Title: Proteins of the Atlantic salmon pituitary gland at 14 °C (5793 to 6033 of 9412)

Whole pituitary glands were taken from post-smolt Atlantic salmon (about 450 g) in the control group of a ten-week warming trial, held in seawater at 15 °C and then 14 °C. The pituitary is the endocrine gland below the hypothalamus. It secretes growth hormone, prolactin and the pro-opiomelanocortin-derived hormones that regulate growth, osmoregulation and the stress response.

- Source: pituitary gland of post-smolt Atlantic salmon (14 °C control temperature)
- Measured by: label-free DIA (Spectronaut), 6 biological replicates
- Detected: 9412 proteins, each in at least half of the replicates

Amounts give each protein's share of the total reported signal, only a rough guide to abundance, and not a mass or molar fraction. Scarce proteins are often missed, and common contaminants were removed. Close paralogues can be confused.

Cell adhesion molecule 2-like (LOC106563905): 11 ppm; Solute carrier family 12 member 5-like isoform X1 (LOC106571859): 11 ppm; Ras-related protein Rab-39B-like (LOC106570265): 11 ppm; Cdc42 effector protein 4 (cdc42ep4): 11 ppm; CD276 antigen-like isoform X1 (LOC106562141): 11 ppm; Nuclear pore complex protein Nup85 (LOC106606607): 11 ppm; Syntaxin-5 (STX5): 11 ppm; Glycogenin-1-like (LOC106579759): 11 ppm; Ribosome-binding protein 1-like isoform X1 (LOC106611598): 11 ppm; Nesprin-1-like isoform X1 (LOC106611323): 11 ppm; Succinyl-CoA:3-ketoacid-coenzyme A transferase (LOC106580620): 11 ppm; COMM domain-containing protein 9 isoform X1 (commd9): 11 ppm; Supervillin-like isoform X1 (LOC106579103): 11 ppm; Hepatocyte growth factor-like protein isoform X1 (LOC106566001): 11 ppm; Lipolysis-stimulated lipoprotein receptor-like (LOC106582499): 11 ppm; Septin (LOC106568349): 11 ppm; Pantothenate kinase 3-like isoform X1 (LOC106611469): 11 ppm.
Nuclear RNA export factor 1 (NXF1): 11 ppm; Deoxyribonuclease (LOC106566338): 11 ppm; La-related protein 7 (larp7): 11 ppm; phosphorylase kinase (PHKG2): 11 ppm; Phosphatidylinositol-3-phosphate phosphatase (LOC106579950): 11 ppm; 1-phosphatidylinositol 4,5-bisphosphate phosphodiesterase (LOC106608062): 11 ppm; Acyl-CoA dehydrogenase family member 11 isoform X1 (acad11): 11 ppm; WASH complex subunit FAM21-like isoform X1 (LOC106613225): 11 ppm; Interferon promoter stimulating protein 1 isoform X1 (LOC100316613): 11 ppm; Sidoreflexin (SFXN2): 11 ppm; Emerin-like isoform X1 (LOC106566376): 11 ppm; Huntingtin-like (LOC106597238): 11 ppm; Transcription initiation factor IIF subunit alpha (gtf2f1): 11 ppm; Uncharacterized protein si:ch211-153l6.6 isoform X1 (LOC106599122): 11 ppm; RanBP-type and C3HC4-type zinc finger-containing protein 1 (ub7i3): 11 ppm; Prisilkin-39-like (LOC106585069): 11 ppm; NADH dehydrogenase [ubiquinone] 1 alpha subcomplex assembly factor 5 (ndufaf5): 11 ppm.
Desmoplakin-like isoform X1 (LOC106584072): 11 ppm; ADP-ribosylation factor-like protein 1 (LOC106609177): 11 ppm; Ferrochelatase (fech): 11 ppm; DnaJ homolog subfamily C member 5-like (LOC106572876): 11 ppm; non-specific protein-tyrosine kinase (LOC106570401): 11 ppm; 39S ribosomal protein L37, mitochondrial (mrpl37): 11 ppm; Dedicator of cytokinesis protein 1-like (LOC106613940): 11 ppm; Serine/threonine-protein phosphatase 6 regulatory subunit 3-like isoform X1 (LOC106573618): 11 ppm; Uncharacterized protein zgc:112496 (LOC106579221): 11 ppm; dihydrofolate reductase (DYR): 11 ppm; Radial spoke head protein 9 homolog (rsph9): 11 ppm; UPF0606 protein KIAA1549-like isoform X1 (LOC106561389): 11 ppm; Trafficking protein particle complex subunit 5 (TPPC5): 11 ppm; CCR4-NOT transcription complex subunit 10 (LOC106575761): 11 ppm; Nucleoporin NUP188 homolog (nup188): 11 ppm; Bromodomain-containing protein 7 (BRD7): 11 ppm; Cyclin-dependent kinase 17-like (LOC106576183): 11 ppm.
Protein arginine methyltransferase NDUFAF7 (ndufaf7): 11 ppm; Kinesin-like protein (LOC106573836): 11 ppm; Plexin A3 isoform X1 (LOC106572068): 11 ppm; Adenylate kinase isoenzyme 6 (KAD6): 11 ppm; Glia maturation factor (GMFG): 11 ppm; Phosphatidylinositol 5-phosphate 4-kinase type-2 alpha (pip4k2a): 11 ppm; Protein phosphatase 1 regulatory subunit 14B-like (LOC106603156): 11 ppm; Protocadherin alpha-C2-like (LOC106603251): 11 ppm; GTP-binding protein REM 2-like isoform X1 (LOC106584131): 11 ppm; Leucine-rich repeat-containing protein 16A-like (LOC106572945): 11 ppm; Tyrosine-protein kinase receptor (ntrk2): 11 ppm; Protein NLRC3-like (LOC106606278): 11 ppm; Neurexin 3 isoform X1 (nrxn3): 11 ppm; Phenylalanine--tRNA ligase, mitochondrial-like (LOC106565968): 11 ppm; non-specific serine/threonine protein kinase (LOC106579830): 11 ppm; WASH complex subunit 3 (washc3): 11 ppm; Ankyrin repeat and MYND domain-containing protein 2-like (LOC106588710): 11 ppm.
Synaptic vesicle glycoprotein 2B-like isoform X1 (LOC106573622): 11 ppm; WD repeat-containing protein 91 (wdr91): 11 ppm; Short/branched chain specific acyl-CoA dehydrogenase, mitochondrial-like (LOC106575476): 11 ppm; Nuclear pore complex protein Nup153-like isoform X1 (LOC106588909): 11 ppm; Slit homolog 3 protein-like isoform X1 (LOC106604933): 11 ppm; E2/E3 hybrid ubiquitin-protein ligase UBE2O-like isoform X1 (LOC106588250): 11 ppm; Thioredoxin domain-containing protein 12 (TXD12): 11 ppm; Optic atrophy 3 protein (opa3): 11 ppm; Sorting nexin-7 isoform X1 (snx7): 11 ppm; Centrin-1 (CETN1): 11 ppm; Methyl-CpG-binding protein 2-like (LOC106566345): 11 ppm; C4b-binding protein alpha chain-like isoform X1 (LOC106612146): 11 ppm; Ribosome biogenesis protein NSA2 homolog (tinp1): 11 ppm; RNA-binding protein 4B-like isoform X1 (LOC106608894): 11 ppm; RNA helicase (LOC106606756): 11 ppm; Adapter molecule crk (CRK): 11 ppm; von Willebrand factor A domain-containing protein 1-like (LOC106572023): 11 ppm.
GPALPP motifs-containing protein 1 (LOC106574915): 11 ppm; FXYD domain-containing ion transport regulator (fxyd9b): 11 ppm; UDP-glucuronosyltransferase-like (LOC106581954): 11 ppm; Transcription factor p65 homolog (LOC106608684): 11 ppm; Calfacilitin-like (LOC106581192): 11 ppm; Eukaryotic translation initiation factor 3 subunit J (LOC106561754): 10 ppm; Rap1 GTPase-activating protein 1-like isoform X1 (LOC106565868): 10 ppm; Band 4.1-like protein 2 isoform X1 (LOC106571359): 10 ppm; F-box-like/WD repeat-containing protein TBL1XR1 isoform X1 (LOC106584305): 10 ppm; Band 4.1-like protein 1 isoform X1 (LOC106565726): 10 ppm; UBX domain-containing protein 4 isoform X1 (ubxn4): 10 ppm; Transmembrane protein 263 (tmem263): 10 ppm; Spermatid perinuclear RNA-binding protein (LOC106561621): 10 ppm; Tuberin-like (LOC106564301): 10 ppm; Long-chain fatty acid transport protein 4 (slc27a4): 10 ppm; Exportin-1-like (LOC106594223): 10 ppm; Lipase maturation factor (lmf1): 10 ppm.
Casein kinase II subunit alpha' isoform X1 (csnk2a2): 10 ppm; leucine--tRNA ligase (lars2): 10 ppm; Alpha-mannosidase (man2a1): 10 ppm; HBS1-like protein (HBS1L): 10 ppm; 28S ribosomal protein S34, mitochondrial (RT34): 10 ppm; G patch domain-containing protein 8-like isoform X1 (LOC106601128): 10 ppm; Kaptin (KPTN): 10 ppm; Uncharacterized protein palmdb isoform X1 (LOC106578510): 10 ppm; Uncharacterized protein isoform X1 (LOC106578672): 10 ppm; Diacylglycerol kinase (LOC106564895): 10 ppm; Tumor suppressor p53-binding protein 1-like (LOC106587751): 10 ppm; Calcium-transporting ATPase (LOC106566303): 10 ppm; PDZ domain-containing protein GIPC1-like (LOC106601663): 10 ppm; MIF4G domain-containing protein B isoform X1 (LOC106601806): 10 ppm; Ubiquitin domain-containing protein UBFD1-like isoform X1 (LOC106601113): 10 ppm; La-related protein 1-like isoform X1 (LOC106603968): 10 ppm; Properdin-like (LOC106572045): 10 ppm.
Paladin (pald1): 10 ppm; Gelsolin-like (LOC106560322): 10 ppm; Insulin-like growth factor-binding protein complex acid labile subunit (LOC106601095): 10 ppm; Leucine-rich repeat flightless-interacting protein 2 isoform X1 (lrrfip2): 10 ppm; Basement membrane-specific heparan sulfate proteoglycan core protein-like (LOC106592810): 10 ppm; Neurofibromin-like isoform X1 (LOC106581254): 10 ppm; ADP-ribosylation factor GTPase-activating protein 1-like isoform X1 (LOC106565400): 10 ppm; 14 kDa phosphohistidine phosphatase (LOC106560654): 10 ppm; SWI/SNF complex subunit SMARCC1-like isoform X1 (LOC106581105): 10 ppm; Cip1-interacting zinc finger protein (ciz1): 10 ppm; Nucleoporin NUP53 (LOC106586901): 10 ppm; Alpha-1-syntrophin (snta1): 10 ppm; Focadhesin isoform X1 (focad): 10 ppm; Delta(24)-sterol reductase (dhcr24): 10 ppm; Unconventional myosin-Id-like (LOC106589294): 10 ppm; Vasorin-like (LOC106564454): 10 ppm; Ganglioside GM2 activator (SAP3): 10 ppm.
Threonylcarbamoyl-AMP synthase (LOC106583263): 10 ppm; Charged multivesicular body protein 6 (chmp6): 10 ppm; Arylsulfatase A (arsa): 10 ppm; PrdX deacylase domain-containing protein 1 (LOC106577117): 10 ppm; Citron Rho-interacting kinase-like isoform X1 (LOC106579949): 10 ppm; E3 ubiquitin-protein ligase LRSAM1 (lrsam1): 10 ppm; Protein Hook homolog 1-like isoform X1 (LOC106584290): 10 ppm; Solute carrier family 35 member G2-like isoform X1 (LOC106594337): 10 ppm; MAP kinase-activating death domain protein (LOC106561933): 10 ppm; aldehyde oxidase (LOC106575224): 10 ppm; Protein 4.1-like (LOC106606079): 10 ppm; Protein DGCR14-like (LOC106564444): 10 ppm; Williams-Beuren syndrome chromosomal region 16 protein isoform X1 (wbscr16): 10 ppm; WD repeat and FYVE domain-containing protein 3-like (LOC106595884): 10 ppm; WD repeat-containing protein 3-like (LOC106582083): 10 ppm; CCR4-NOT transcription complex subunit 11 (LOC106582250): 10 ppm; UPF0668 protein C10orf76 homolog (cssa12h10orf76): 10 ppm.
Activity-dependent neuroprotector homeobox protein-like (LOC106565775): 10 ppm; Mitogen-activated protein kinase 1-like (LOC106592057): 10 ppm; Ubiquitin-associated protein 2-like isoform X7 (LOC106585693): 10 ppm; Bromodomain-containing protein 2 (BRD2): 10 ppm; Microtubule-associated tumor suppressor candidate 2 (mtus2): 10 ppm; RNA-binding protein FUS isoform X1 (fus): 10 ppm; AMP deaminase (LOC106565671): 10 ppm; 72 kDa type IV collagenase-like (LOC106562416): 10 ppm; Protein phosphatase 1L (LOC106568925): 10 ppm; Syntaxin-1A isoform X1 (LOC106567662): 10 ppm; Fibrinogen C domain-containing protein 1-like isoform X1 (LOC106568645): 10 ppm; Hydroxylysine kinase (hykk): 10 ppm; Ser/Thr-rich protein T10 in DGCR region (T10): 10 ppm; Mitochondrial fission process protein 1 (LOC106566934): 10 ppm; procollagen-proline 4-dioxygenase (LOC106603838): 10 ppm; Transmembrane protein 163 (LOC106582396): 10 ppm; Guanine nucleotide-binding protein-like 3 (LOC106583012): 10 ppm.
U3 small nucleolar ribonucleoprotein protein IMP3 (IMP3): 10 ppm; 2-oxoglutarate and iron-dependent oxygenase domain-containing protein 3 (YQ007): 10 ppm; DNA ligase (lig3): 10 ppm; Lipid droplet-associated hydrolase (ldah): 10 ppm; Hemicentin-1-like isoform X1 (LOC106560561): 10 ppm; Protein phosphatase inhibitor 2-like (LOC106574129): 10 ppm; HN1-like protein (HN1L): 10 ppm; Protein-L-isoaspartate O-methyltransferase domain-containing protein 2-like isoform X1 (LOC106566824): 10 ppm; Sentrin-specific protease 7-like isoform X1 (LOC106582153): 10 ppm; Anion exchange protein (LOC106583168): 10 ppm; Cysteine-rich with EGF-like domain protein 1 (LOC106566622): 10 ppm; Protein phosphatase 1A-like isoform X1 (LOC106610975): 10 ppm; Uveal autoantigen with coiled-coil domains and ankyrin repeats protein-like (LOC106587861): 10 ppm; non-specific serine/threonine protein kinase (LOC106603108): 10 ppm; RNA-binding protein 14-like isoform X1 (LOC106602978): 10 ppm; Inter-alpha-trypsin inhibitor heavy chain H3-like isoform X1 (LOC106582936): 10 ppm; N-terminal EF-hand calcium-binding protein 2-like isoform X1 (LOC106573751): 10 ppm.
Alanine--tRNA ligase (aars2): 10 ppm; Mitochondrial intermediate peptidase-like isoform X1 (LOC106581117): 10 ppm; Unconventional myosin-Ib-like isoform X1 (LOC106586439): 10 ppm; Leucine-rich repeat and fibronectin type III domain-containing protein 1-like protein isoform X1 (LOC106612717): 10 ppm; Flavin-containing monooxygenase (LOC106584275): 10 ppm; Ras-related protein Rab-23-like (LOC106589799): 10 ppm; Niban-like protein 1 (LOC106567292): 10 ppm; Probable UPF0334 kinase-like protein C1orf57 (U334): 10 ppm; Membrane-associated guanylate kinase, WW and PDZ domain-containing protein 2-like (LOC106576364): 10 ppm; Long-chain-fatty-acid--CoA ligase 3-like (LOC106613121): 10 ppm; Phospholipase DDHD1-like isoform X1 (LOC106571651): 10 ppm; Signal transducer and activator of transcription (LOC106567004): 10 ppm; Retinol dehydrogenase 12 (RDH12): 10 ppm; ELMO domain-containing protein 2-like (LOC106610253): 10 ppm; Pinin (LOC100380709): 10 ppm; Flavin reductase (BLVRB): 10 ppm; Phospholipase B-like (PLBL1): 10 ppm.
Transposase-like (LOC100194703): 10 ppm; Lysophospholipid acyltransferase 7 isoform X1 (mboat7): 10 ppm; Chromosomal protein D1-like (LOC106568700): 10 ppm; Kinesin-like protein (LOC106562392): 10 ppm; Vinexin-like isoform X1 (LOC106579837): 10 ppm; Nucleoside diphosphate kinase 7 (NDK7): 10 ppm; UDP-N-acetylglucosamine--peptide N-acetylglucosaminyltransferase 110 kDa subunit (LOC106604253): 10 ppm; Transcription elongation factor spt6 (LOC106581197): 10 ppm; BSD domain-containing protein 1 isoform X1 (bsdc1): 10 ppm; Laminin subunit alpha-5-like (LOC106566351): 10 ppm; LIM domain-binding protein 1 isoform X1 (LOC106591328): 10 ppm; Complement C1q-like protein 4 (LOC106583241): 10 ppm; Heterogeneous nuclear ribonucleoprotein R-like isoform X1 (LOC106610675): 10 ppm; Kinesin-like protein KIF1A (LOC106573989): 10 ppm; Rho GTPase-activating protein 35-like (LOC106612372): 10 ppm; Rho guanine nucleotide exchange factor 17-like isoform X1 (LOC106613240): 10 ppm; Choline dehydrogenase (chdh): 10 ppm.
F-box/SPRY domain-containing protein 1 (LOC106590630): 10 ppm; Zinc finger CCCH domain-containing protein 4-like (LOC106580865): 10 ppm; Protein Hook homolog 3-like (LOC106568554): 10 ppm; Ganglioside-induced differentiation-associated protein 1 isoform X1 (gdap1): 10 ppm; Long-chain fatty acid transport protein 1-like (LOC106606772): 10 ppm; C20orf27 (CT027): 10 ppm; non-specific serine/threonine protein kinase (LOC106563488): 10 ppm; Neuron navigator 3-like isoform X1 (LOC106609740): 10 ppm; ATP-dependent RNA helicase (ddx56): 10 ppm; DnaJ homolog subfamily C member 11 (DCJ11): 10 ppm; FXYD domain-containing ion transport regulator (LOC106612729): 9.9 ppm; A-kinase anchor protein 1, mitochondrial-like (LOC106581263): 9.9 ppm; Crk-like protein (LOC106563168): 9.9 ppm; 39S ribosomal protein L19, mitochondrial (mrpl19): 9.9 ppm; Contactin-associated protein-like 4 (LOC106568371): 9.9 ppm; Histone acetyltransferase type B catalytic subunit (hat1): 9.9 ppm; E3 ubiquitin-protein ligase listerin (ltn1): 9.9 ppm.
Calpain-2 catalytic subunit-like (LOC106578756): 9.9 ppm; MAU2 chromatid cohesion factor homolog (LOC106569556): 9.9 ppm; Nicotinamide phosphoribosyltransferase (nampt): 9.9 ppm.